# Whole-cell proteome of untreated wild-type Myxococcus xanthus DK1622 in suspension culture [1-230 of 4601]

Myxococcus xanthus is a soil deltaproteobacterium known for gliding motility, predation and multicellular fruiting-body development. Wild-type DK1622 cells were grown exponentially in CTT broth in suspension culture, without any DNA-damaging agent. Total protein was extracted and measured by label-free data-independent acquisition mass spectrometry.

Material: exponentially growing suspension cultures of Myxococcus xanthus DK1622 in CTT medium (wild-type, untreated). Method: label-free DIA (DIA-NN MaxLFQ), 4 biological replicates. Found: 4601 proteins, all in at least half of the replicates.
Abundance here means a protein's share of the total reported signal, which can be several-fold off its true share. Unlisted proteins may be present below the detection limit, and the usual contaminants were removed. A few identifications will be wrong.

| Rank | Gene | Protein id | Protein | Abundance (ppm) |
| --- | --- | --- | --- | --- |
| 1 | groEL1 | Q1D3Y5 | Chaperonin GroEL 1 | 12000 |
| 2 | ndk | Q1D6I7 | Nucleoside diphosphate kinase | 11000 |
| 3 | tuf2/tuf1 | Q1D776 | Elongation factor Tu 2 | 10000 |
| 4 | groES | Q1D2S2 | Co-chaperonin GroES | 9300 |
| 5 | MXAN_1450 | Q1DCB6 | TonB-dependent receptor | 9300 |
| 6 | MXAN_4327 | Q1D4C2 | Glu/Leu/Phe/Val dehydrogenase family protein | 8900 |
| 7 | atpD | Q1CX36 | ATP synthase subunit beta | 8000 |
| 8 | MXAN_7407 | Q1CVR0 | Outer membrane protein beta-barrel domain-containing protein | 7900 |
| 9 | pdhA | Q1D8Y8 | Pyruvate dehydrogenase E1 component subunit alpha | 7000 |
| 10 | pdhB | Q1D8Y7 | Pyruvate dehydrogenase complex, E1 component, pyruvate dehydrogenase, beta subunit | 6800 |
| 11 | groEL2 | Q1D2S1 | Chaperonin GroEL 2 | 6600 |
| 12 | MXAN_7212 | Q1CW98 | Uncharacterized protein | 6300 |
| 13 | rplD | Q1D774 | Large ribosomal subunit protein uL4 | 6300 |
| 14 | ald | Q1D4V2 | Alanine dehydrogenase | 5700 |
| 15 | rplJ | Q1D7U5 | Large ribosomal subunit protein uL10 | 5700 |
| 16 | ahpC | Q1DC07 | Alkyl hydroperoxide reductase C | 5600 |
| 17 | gltA | Q1D6L0 | Citrate synthase | 5600 |
| 18 | lpdA | Q1D4M9 | Dihydrolipoyl dehydrogenase | 5400 |
| 19 | MXAN_0452 | Q1DF51 | Putative myo-inositol-1-phosphate synthase | 5400 |
| 20 | MXAN_3791 | Q1D5V0 | Acetyl-CoA acetyltransferase | 5300 |
| 21 | MXAN_3206 | Q1D7G6 | DSBA-like thioredoxin domain protein | 5200 |
| 22 | fusA1 | Q1D9P5 | Elongation factor G 1 | 5100 |
| 23 | atpA | Q1CWT2 | ATP synthase subunit alpha | 5000 |
| 24 | MXAN_6660 | Q1CXU6 | Lipoprotein | 4800 |
| 25 | sucD | Q1D6I8 | Succinyl-CoA ligase | 4600 |
| 26 | MXAN_7040 | Q1CWS0 | Putative outer membrane protein P1 | 4600 |
| 27 | rpsJ | Q1D775 | Small ribosomal subunit protein uS10 | 4500 |
| 28 | MXAN_6720 | Q1CXN6 | Putative lipoprotein | 4400 |
| 29 | MXAN_4966 | Q1D2K1 | Putative lipoprotein | 4300 |
| 30 | pdhC | Q1D8Y6 | Acetyltransferase component of pyruvate dehydrogenase complex | 4300 |
| 31 | gapA | Q1D8J1 | Glyceraldehyde-3-phosphate dehydrogenase | 4200 |
| 32 | MXAN_1451 | Q1DCB5 | Putative lipoprotein MlpA | 4200 |
| 33 | rplN | Q1D765 | Large ribosomal subunit protein uL14 | 4100 |
| 34 | dcp | Q1DA16 | Peptidyl-dipeptidase Dcp | 4100 |
| 35 | sucB | Q1CZK2 | Dihydrolipoyllysine-residue succinyltransferase component of 2-oxoglutarate dehydrogenase complex | 4000 |
| 36 | MXAN_1427 | Q1DCD9 | Putative glutathione S-transferase | 3900 |
| 37 | rplC | Q1D706 | Large ribosomal subunit protein uL3 | 3900 |
| 38 | rpsP | Q1D6I5 | Small ribosomal subunit protein bS16 | 3800 |
| 39 | rpsG | Q1D778 | Small ribosomal subunit protein uS7 | 3800 |
| 40 | rplK | Q1D7U7 | Large ribosomal subunit protein uL11 | 3700 |
| 41 | rpsA | Q1D5U8 | Ribosomal protein S1 | 3600 |
| 42 | MXAN_6574 | Q1CY27 | Putative lipoprotein | 3600 |
| 43 | acnA | Q1DCK3 | Aconitate hydratase | 3600 |
| 44 | MXAN_4900 | Q1D2R6 | Putative lipoprotein | 3500 |
| 45 | rplB | Q1D772 | Large ribosomal subunit protein uL2 | 3500 |
| 46 | rpoA | Q1D748 | DNA-directed RNA polymerase subunit alpha | 3500 |
| 47 | rpsI | Q1DAU4 | 30S ribosomal protein S9 | 3400 |
| 48 | rpsH | Q1D761 | Small ribosomal subunit protein uS8 | 3400 |
| 49 | rpsE | Q1D758 | Small ribosomal subunit protein uS5 | 3400 |
| 50 | gst | Q1CZB6 | Glutathione S-transferase | 3300 |
| 51 | MXAN_5040 | Q1D2C8 | Aldehyde dehydrogenase family protein | 3300 |
| 52 | MXAN_7333 | Q1CVX7 | Putative lipoprotein | 3300 |
| 53 | MXAN_1448 | Q1DCB8 | Transporter, MotA/TolQ/ExbB proton channel family | 3300 |
| 54 | MXAN_2024 | Q1DAS0 | Glutaredoxin | 3200 |
| 55 | rplY | Q1D293 | 50S ribosomal protein L25 | 3200 |
| 56 | MXAN_6082 | Q1CZF6 | Cytochrome c family protein | 3100 |
| 57 | rpsQ | Q1D766 | Small ribosomal subunit protein uS17 | 3000 |
| 58 | MXAN_3743 | Q1D5Z8 | fructose-bisphosphate aldolase | 3000 |
| 59 | rpsL | Q1D779 | Small ribosomal subunit protein uS12 | 3000 |
| 60 | rpsD1 | Q1D749 | Small ribosomal subunit protein uS4A | 2900 |
| 61 | rplQ | Q1D747 | Large ribosomal subunit protein bL17 | 2900 |
| 62 | rplO | Q1D756 | Large ribosomal subunit protein uL15 | 2900 |
| 63 | dnaK | Q1D7I0 | Chaperone protein DnaK | 2900 |
| 64 | MXAN_2650 | Q1D904 | Vegetative protein | 2800 |
| 65 | MXAN_7110 | Q1CWK0 | Peptidyl-prolyl cis-trans isomerase | 2800 |
| 66 | MXAN_3764 | Q1D5X7 | Peptidylprolyl cis-trans isomerase, cyclophilin-type | 2800 |
| 67 | rpsB | Q1D1H9 | Small ribosomal subunit protein uS2 | 2700 |
| 68 | MXAN_3205 | Q1D7G7 | Putative endoribonuclease L-PSP | 2700 |
| 69 | pckG | Q1DCV2 | Phosphoenolpyruvate carboxykinase | 2700 |
| 70 | MXAN_4565 | Q1D3P0 | 2-oxoisovalerate dehydrogenase complex, E1 component, beta subunit | 2600 |
| 71 | sucC | Q1D6I9 | Succinate--CoA ligase [ADP-forming] subunit beta | 2600 |
| 72 | MXAN_3129 | Q1D7P1 | Peptidase, S9A (Prolyl oligopeptidase) family | 2600 |
| 73 | hppD | Q1D8M0 | 4-hydroxyphenylpyruvate dioxygenase | 2600 |
| 74 | MXAN_4860 | Q1D2V4 | Uncharacterized protein | 2600 |
| 75 | MXAN_5877 | Q1D009 | YceI-like family protein | 2600 |
| 76 | MXAN_7039 | Q1CWS1 | Putative lipoprotein | 2600 |
| 77 | icd | Q1D6J3 | Isocitrate dehydrogenase | 2500 |
| 78 | rpsF | Q1D291 | 30S ribosomal protein S6 | 2500 |
| 79 | MXAN_7475 | Q1CVJ5 | Cell shape determination protein CcmA | 2400 |
| 80 | rplI | Q1D289 | Large ribosomal subunit protein bL9 | 2400 |
| 81 | atpG | Q1CX34 | ATP synthase gamma chain | 2400 |
| 82 | rpsM | Q1D751 | Small ribosomal subunit protein uS13 | 2400 |
| 83 | rplX | Q1D764 | Large ribosomal subunit protein uL24 | 2400 |
| 84 | MXAN_0212 | Q1DFS9 | Aminotransferase, class I and II family protein | 2300 |
| 85 | MXAN_2967 | Q1D847 | RND transporter, hydrophobe/amphiphile efflux-1 (HAE1) family | 2300 |
| 86 | MXAN_6337 | Q1CYR1 | Putative isocitrate dehydrogenase, NAD-dependent | 2200 |
| 87 | MXAN_2454 | Q1D9J9 | Uncharacterized protein | 2200 |
| 88 | gcvH | Q1D7X3 | Glycine cleavage system H protein | 2200 |
| 89 | MXAN_6483 | Q1CYB8 | MotA/TolQ/ExbB proton channel family protein | 2100 |
| 90 | rpoB | Q1D7U3 | DNA-directed RNA polymerase subunit beta | 2100 |
| 91 | MXAN_4217 | Q1D4N1 | Alpha keto acid dehydrogenase complex, E2 component, dihydrolipoamide acetyltransferase | 2100 |
| 92 | tsf | Q1D1I0 | Elongation factor Ts | 2100 |
| 93 | rplA | Q1D7U6 | Large ribosomal subunit protein uL1 | 2100 |
| 94 | rplF | Q1D760 | Large ribosomal subunit protein uL6 | 2100 |
| 95 | rpoC | Q1D7U2 | DNA-directed RNA polymerase subunit beta' | 2000 |
| 96 | MXAN_6884 | Q1CX74 | Lipoprotein | 2000 |
| 97 | sucA | Q1CZK3 | 2-oxoglutarate dehydrogenase, E1 component | 1900 |
| 98 | pnp | Q1DAM1 | Polyribonucleotide nucleotidyltransferase | 1900 |
| 99 | MXAN_0303 | Q1DFJ0 | Oxidoreductase, aldo/keto reductase family | 1900 |
| 100 | MXAN_2590 | Q1D964 | Thioesterase domain protein | 1900 |
| 101 | MXAN_1624 | Q1DBU7 | Peptidase, M16 (Pitrilysin) family | 1800 |
| 102 | cspC | Q1DEI3 | Cold-shock protein CspC | 1800 |
| 103 | MXAN_6079 | Q1CZF9 | Putative molybdopterin oxidoreductase, iron-sulfur binding subunit | 1800 |
| 104 | MXAN_2968 | Q1D846 | Efflux transporter, RND family, MFP subunit | 1800 |
| 105 | bktB | Q1D003 | Beta-ketothiolase | 1800 |
| 106 | MXAN_1389 | Q1DCH7 | Putative alkaline phosphatase | 1800 |
| 107 | rplM | Q1DAU5 | 50S ribosomal protein L13 | 1800 |
| 108 | MXAN_3774 | Q1D5W7 | Dipeptidyl-peptidase | 1800 |
| 109 | MXAN_4809 | Q1D303 | Protein ImpD | 1700 |
| 110 | rplS | Q1D6I1 | Large ribosomal subunit protein bL19 | 1700 |
| 111 | cysK | Q1DC00 | Cysteine synthase | 1700 |
| 112 | atpF | Q1DF98 | ATP synthase subunit b | 1700 |
| 113 | frr | Q1D1I2 | Ribosome-recycling factor | 1700 |
| 114 | MXAN_0572 | Q1DET2 | Uncharacterized protein | 1700 |
| 115 | MXAN_2470 | Q1D9I3 | 5'-nucleotidase family protein | 1700 |
| 116 | rplE | Q1D763 | 50S ribosomal protein L5 | 1700 |
| 117 | tal | Q1CZW4 | Probable transaldolase | 1600 |
| 118 | sodB | Q1D2Y6 | Superoxide dismutase | 1600 |
| 119 | MXAN_3106 | Q1D7R4 | Protein transporter, outer bacterial membrane secretin (Secretin) family | 1600 |
| 120 | acsA | Q1D030 | Acetyl-coenzyme A synthetase | 1600 |
| 121 | rpmB | Q1D8W1 | 50S ribosomal protein L28 | 1600 |
| 122 | efp | Q1D0B7 | Elongation factor P | 1600 |
| 123 | MXAN_6248 | Q1CYZ6 | Cyclic nucleotide-binding domain protein | 1600 |
| 124 | rpsK | Q1D750 | Small ribosomal subunit protein uS11 | 1500 |
| 125 | MXAN_5582 | Q1D0V2 | Antifreeze protein | 1500 |
| 126 | gcvP | Q1D7X2 | Glycine dehydrogenase (decarboxylating) | 1500 |
| 127 | MXAN_4180 | Q1D4R8 | Uncharacterized protein | 1500 |
| 128 | rpmC | Q1D767 | Large ribosomal subunit protein uL29 | 1500 |
| 129 | mdh | Q1D6J2 | Malate dehydrogenase | 1500 |
| 130 | trx | Q1D902 | Thioredoxin | 1500 |
| 131 | MXAN_3051 | Q1D7W4 | Ferrodoxin, 4Fe-4S | 1500 |
| 132 | rpsS | Q1D771 | Small ribosomal subunit protein uS19 | 1500 |
| 133 | MXAN_1532 | Q1DC39 | DNA topoisomerase domain protein | 1500 |
| 134 | rpsU | Q1D1W9 | Small ribosomal subunit protein bS21 | 1400 |
| 135 | rplP | Q1D768 | Large ribosomal subunit protein uL16 | 1400 |
| 136 | atpH | Q1CWT4 | ATP synthase subunit delta | 1400 |
| 137 | rplR | Q1D759 | Large ribosomal subunit protein uL18 | 1400 |
| 138 | metK | Q1CY83 | S-adenosylmethionine synthase | 1400 |
| 139 | pilA | Q59589 | Type IV major pilin protein PilA | 1400 |
| 140 | MXAN_2659 | Q1D8Z5 | DUF1302 domain-containing protein | 1400 |
| 141 | rpmA | Q1DC96 | Large ribosomal subunit protein bL27 | 1400 |
| 142 | MXAN_6038 | Q1CZK0 | Peptidase, S9B (Dipeptidyl peptidase IV) subfamily | 1400 |
| 143 | MXAN_4564 | Q1D3P1 | 2-oxoisovalerate dehydrogenase complex, E1 component, alpha subunit | 1400 |
| 144 | MXAN_4295 | Q1D4F3 | Patatin-like phospholipase family protein | 1300 |
| 145 | MXAN_0094 | Q1DG46 | Amidohydrolase family protein | 1300 |
| 146 | MXAN_2035 | Q1DAQ9 | Cys/Met metabolism PLP-dependent enzyme | 1300 |
| 147 | rpmD | Q1D757 | Large ribosomal subunit protein uL30 | 1300 |
| 148 | hutU | Q1D4A7 | Urocanate hydratase | 1300 |
| 149 | MXAN_7352 | Q1CVW3 | TIGR02265 family protein | 1300 |
| 150 | MXAN_6487 | Q1CYB4 | Outer membrane efflux protein domain protein | 1300 |
| 151 | glyA | Q1D345 | Serine hydroxymethyltransferase | 1300 |
| 152 | MXAN_7199 | Q1CWB1 | Putative lipoprotein | 1300 |
| 153 | MXAN_6196 | Q1CZ46 | DUF2911 domain-containing protein | 1300 |
| 154 | MXAN_6601 | Q1CY03 | Peptidase, S9C (Acylaminoacyl-peptidase) subfamily | 1300 |
| 155 | MXAN_3776 | Q1D5W5 | Uncharacterized protein | 1300 |
| 156 | sdhA | Q1D6J1 | Succinate dehydrogenase, flavoprotein subunit | 1300 |
| 157 | MXAN_3789 | Q1D5V2 | 3-oxoacid CoA-transferase family, subunit B | 1300 |
| 158 | MXAN_1074 | Q1DDD9 | Glu/Leu/Phe/Val dehydrogenase family protein | 1300 |
| 159 | MXAN_5136 | Q1D233 | 3-hydroxyacyl-CoA dehydrogenase | 1300 |
| 160 | MXAN_0662 | Q1DEJ3 | Lipoprotein | 1300 |
| 161 | tkt | Q1CVV7 | Transketolase | 1300 |
| 162 | MXAN_1446 | Q1DCC0 | Biopolymer transport protein, ExbD/TolR family | 1200 |
| 163 | MXAN_1623 | Q1DBU8 | Peptidase, M16 (Pitrilysin) family | 1200 |
| 164 | accB | Q1D0B8 | Acetyl-CoA carboxylase, biotin carboxyl carrier protein | 1200 |
| 165 | greA | Q1D6X1 | Transcription elongation factor GreA | 1200 |
| 166 | ahcY | Q1CY84 | Adenosylhomocysteinase | 1200 |
| 167 | ilvE | Q1D827 | Branched-chain amino acid aminotransferase | 1200 |
| 168 | MXAN_6349 | Q1CYQ0 | Putative fumarylacetoacetate hydrolase | 1200 |
| 169 | rplT | Q1D6E1 | Large ribosomal subunit protein bL20 | 1200 |
| 170 | eno | Q1D401 | Enolase | 1200 |
| 171 | pgk | Q1D8J0 | Phosphoglycerate kinase | 1200 |
| 172 | nuoD | Q1D8S7 | NADH-quinone oxidoreductase subunit D | 1200 |
| 173 | fabG | Q1D341 | 3-oxoacyl-(Acyl-carrier-protein) reductase | 1200 |
| 174 | MXAN_2720 | Q1D8T6 | YtxH domain-containing protein | 1200 |
| 175 | murE | Q1D0S5 | UDP-N-acetylmuramoyl-L-alanyl-D-glutamate--2,6-diaminopimelate ligase | 1200 |
| 176 | rpsO | Q1DAM2 | Small ribosomal subunit protein uS15 | 1200 |
| 177 | guaB | Q1D5W4 | Inosine-5'-monophosphate dehydrogenase | 1200 |
| 178 | MXAN_5152 | Q1D218 | OmpA family protein | 1200 |
| 179 | MXAN_4947 | Q1D2M0 | Chalcone isomerase domain-containing protein | 1200 |
| 180 | pep | Q1DAS8 | Prolyl endopeptidase Pep | 1200 |
| 181 | rpsC | Q1D769 | Small ribosomal subunit protein uS3 | 1200 |
| 182 | MXAN_6849 | Q1CXA7 | Peptidyl-prolyl cis-trans isomerase | 1200 |
| 183 | MXAN_5743 | Q1D0E3 | PEGA domain-containing protein | 1200 |
| 184 | MXAN_2526 | Q1D9C8 | Uncharacterized protein | 1100 |
| 185 | MXAN_0543 | Q1DEW1 | Peptidase, M20 (Glutamate carboxypeptidase) family | 1100 |
| 186 | atpC | Q1CX38 | ATP synthase epsilon chain | 1100 |
| 187 | MXAN_2728 | Q1D8S8 | Putative NADH dehydrogenase I, G subunit | 1100 |
| 188 | fibA | Q1CZD2 | Matrix-associated zinc metalloprotease FibA | 1100 |
| 189 | MXAN_2740 | Q1D8R6 | OsmC/Ohr family protein | 1100 |
| 190 | mmgB | Q1D5U1 | 3-hydroxybutyryl-CoA dehydrogenase | 1100 |
| 191 | lon | Q1D5A0 | Lon protease | 1100 |
| 192 | rplW | Q1D773 | Large ribosomal subunit protein uL23 | 1100 |
| 193 | MXAN_7323 | Q1CVY7 | Oxidoreductase, zinc-binding dehydrogenase family | 1100 |
| 194 | clpP1 | Q1DAT0 | ATP-dependent Clp protease proteolytic subunit 1 | 1100 |
| 195 | MXAN_2710 | Q1D8U6 | Putative lipoprotein | 1100 |
| 196 | MXAN_2536 | Q1D9B8 | Putative long-chain-fatty-acid--CoA ligase | 1100 |
| 197 | pepA | Q1D2K4 | Probable cytosol aminopeptidase | 1100 |
| 198 | MXAN_3797 | Q1D5U4 | Acyl-CoA dehydrogenase | 1100 |
| 199 | MXAN_1449 | Q1DCB7 | Putative TonB protein | 1000 |
| 200 | ribBA | Q1D6W6 | 3,4-dihydroxy-2-butanone 4-phosphate synthase/GTP cyclohydrolase II | 1000 |
| 201 | MXAN_0810 | Q1DE50 | Uncharacterized protein | 1000 |
| 202 | MXAN_6862 | Q1CX94 | MotA/TolQ/ExbB proton channel family protein | 1000 |
| 203 | MXAN_6080 | Q1CZF8 | Oxidoredutase membrane subunit, NrfD family | 1000 |
| 204 | rpmH | Q1CVF8 | Large ribosomal subunit protein bL34 | 1000 |
| 205 | MXAN_2595 | Q1D959 | Uncharacterized protein | 1000 |
| 206 | MXAN_5881 | Q1D005 | Uncharacterized protein | 1000 |
| 207 | MXAN_4727 | Q1D384 | Outer membrane protein, OmpH family | 1000 |
| 208 | hmgA | Q1D8L9 | Homogentisate 1,2-dioxygenase | 1000 |
| 209 | purA | Q1D936 | Adenylosuccinate synthetase | 1000 |
| 210 | encA | Q1D6H4 | Type 1 encapsulin shell protein EncA | 1000 |
| 211 | rplL | Q1D7U4 | Large ribosomal subunit protein bL12 | 1000 |
| 212 | htpG | Q1CZI7 | Chaperone protein HtpG | 1000 |
| 213 | MXAN_0874 | Q1DDY8 | Glutathione S-transferase domain protein | 990 |
| 214 | MXAN_0211 | Q1DFT0 | Oxidoreductase, short chain dehydrogenase/reductase family | 990 |
| 215 | mac1 | Q1DEU5 | ABC transporter, ATP-binding protein | 990 |
| 216 | crt | Q1D5U2 | 3-hydroxybutyryl-CoA dehydratase | 980 |
| 217 | MXAN_7090 | Q1CWM0 | Glutathione peroxidase | 970 |
| 218 | pruA | Q1CZZ5 | 1-pyrroline-5-carboxylate dehydrogenase | 960 |
| 219 | glpX | Q1D3Z7 | Fructose-1,6-bisphosphatase | 960 |
| 220 | MXAN_3160 | Q1D7L0 | Peptidase, M13 (Neprilysin) family | 960 |
| 221 | MXAN_0924 | Q1DDT8 | Outer membrane protein beta-barrel domain-containing protein | 960 |
| 222 | MXAN_3336 | Q1D738 | GAF domain-containing protein | 950 |
| 223 | dapA | Q1CZV8 | 4-hydroxy-tetrahydrodipicolinate synthase | 950 |
| 224 | MXAN_0182 | Q1DFV8 | AsmA family protein | 950 |
| 225 | ahpD | Q1DC08 | Alkyl hydroperoxide reductase AhpD | 940 |
| 226 | bacP | Q1D3H2 | Bactofilin BacP | 940 |
| 227 | MXAN_2634 | Q1D920 | DUF507 domain-containing protein | 930 |
| 228 | MXAN_1394 | Q1DCH2 | UPF0173 metal-dependent hydrolase MXAN_1394 | 930 |
| 229 | MXAN_6704 | Q1CXQ2 | Acetyltransferase, GNAT family | 920 |
| 230 | MXAN_0522 | Q1DEY2 | Putative lipoprotein | 920 |

The chaperonins GroEL1, GroEL2 and GroES, elongation factor Tu, nucleoside diphosphate kinase and ATP synthase subunits are among the most abundant proteins, as expected for a growing bacterium. Pyruvate dehydrogenase subunits and TCA-cycle enzymes such as citrate synthase and aconitase also rank high, alongside many ribosomal proteins. Several outer-membrane proteins and predicted lipoproteins are prominent, including a TonB-dependent receptor. Values are each protein's share of the total measured signal, not absolute amounts.